**Rattus norvegicus AABR07004876.1, Ubiquitin-like protein FUBI-like [A0A8I6A5S6]**

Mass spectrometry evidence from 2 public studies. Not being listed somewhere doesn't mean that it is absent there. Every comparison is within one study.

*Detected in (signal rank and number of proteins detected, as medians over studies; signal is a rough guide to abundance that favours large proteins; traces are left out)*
NR8383 cells  rank 3800 of 6000 (1 study)

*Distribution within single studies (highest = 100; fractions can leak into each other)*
tumor cell spheroids 100, angiotumoroids 31, microvascular fragment spheroids 13

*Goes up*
angiotumoroid (tumor cells plus microvascular fragments) vs microvascular fragment spheroid, in angiotumoroids of primary rat breast tumor cells co-cultured with adipose-derived microvascular fragments in low-attachment culture vs spheroids of rat adipose-derived microvascular fragments grown in low-attachment culture: 2.3-fold (n=4)

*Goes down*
angiotumoroid (tumor cells plus microvascular fragments) vs tumor cell spheroid, in angiotumoroids of primary rat breast tumor cells co-cultured with adipose-derived microvascular fragments in low-attachment culture vs spheroids of primary rat breast tumor cells grown in low-attachment culture: 3.1-fold (n=4)